== TIF4A-3, Eukaryotic initiation factor 4A-3, Arabidopsis thaliana [Q9CAI7] ==

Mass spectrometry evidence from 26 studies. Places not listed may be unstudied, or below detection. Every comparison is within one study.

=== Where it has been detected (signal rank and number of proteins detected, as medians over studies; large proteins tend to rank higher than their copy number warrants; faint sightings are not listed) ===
  seedling (Arabidopsis thaliana with Actinacidiphila cocklensis) | rank 160 of 2400 (1 study)
  seedling (Arabidopsis thaliana with Actinacidiphila bryophytorum) | rank 180 of 2400 (1 study)
  mature pollen | rank 970 of 3700 (1 study)
  leaf epidermis | rank 1300 of 3700 (1 study)
  seedling | rank 1500 of 4400 (12 studies, middle half 500 to 2600)
  root | rank 1900 of 6600 (5 studies, 53 to 3600)
  leaf epidermis (Arabidopsis thaliana with Fusarium graminearum) | rank 1500 of 3600 (1 study)
  rosette | rank 1900 of 4600 (2 studies, 1100 to 2600)
  shoot | rank 2300 of 5200 (4 studies, 130 to 3500)
  seed | rank 4200 of 7800 (1 study)

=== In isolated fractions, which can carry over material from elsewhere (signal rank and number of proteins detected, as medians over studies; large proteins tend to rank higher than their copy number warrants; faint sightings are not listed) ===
  leaf, soluble fraction | rank 200 of 790 (1 study)
  cultured cells, clathrin-coated vesicles | rank 1000 of 3400 (1 study)

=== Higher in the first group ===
  seedlings of Arabidopsis thaliana Col-0 | 150 mM NaCl for 2 days vs untreated, in Col-0 | 2.1× (n=3)

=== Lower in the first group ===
  seeds of Arabidopsis thaliana accession Cvi-0 | imbibed (48 h) vs after-ripened seeds, monosomal fraction | 2.3× (n=3)
  seeds of Arabidopsis thaliana accession Cvi-0 vs seeds of Arabidopsis thaliana accession Col-0 | Cvi-0 vs Col-0, imbibed seeds, monosomal fraction | 5.3× (n=3)
  Arabidopsis thaliana Col-0 plants | carbon starvation vs control with carbon | 1.8× (n=4)
  Arabidopsis thaliana Col-0 plants | nitrogen starvation vs control with nitrogen | 1.6× (n=4)
  Arabidopsis thaliana plants | nitrogen starvation vs control with nitrogen, in atg5 knockout | 1.6× (n=4)
  Arabidopsis thaliana plants | nitrogen starvation vs control with nitrogen, in atg8 nine-gene mutant | 1.7× (n=4)

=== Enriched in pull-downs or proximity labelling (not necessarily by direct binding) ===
  streptavidin pull-downs of biotinylated proteins from 4-day-old Arabidopsis thaliana seedlings | PNET1-TurboID pull-down vs wild type | quantified only in PNET1-TurboID (n=2)